## RT1.A1(f) (RT1.A1(F) protein), Rattus norvegicus

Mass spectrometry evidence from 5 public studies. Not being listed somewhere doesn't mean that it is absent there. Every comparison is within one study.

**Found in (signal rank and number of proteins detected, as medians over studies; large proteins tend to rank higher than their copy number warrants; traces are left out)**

biotube graft; rank 120 of 1600 (1 study)
heart left ventricle; rank 1400 of 3400 (1 study)
Sertoli cells; rank 1700 of 4400 (1 study)
oligodendrocyte precursor cells; rank 2100 of 3400 (1 study)
cerebellar white matter; rank 2900 of 4900 (1 study)
cerebellum molecular layer; rank 3500 of 5100 (1 study)